Chlorocebus sabaeus ACP2 (Acid phosphatase 2, lysosomal)

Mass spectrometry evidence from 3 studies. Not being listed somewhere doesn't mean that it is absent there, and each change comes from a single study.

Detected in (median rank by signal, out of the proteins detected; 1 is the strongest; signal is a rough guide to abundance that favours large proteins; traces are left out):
• Vero E6 cells: no. 1600 of 4000 (1 study)
• Vero E6 cells (Chlorocebus sabaeus with Severe acute respiratory syndrome coronavirus 2): no. 2600 of 4300 (2 studies, 2200 to 3000)
• COS-7 cells: no. 5300 of 7900 (1 study)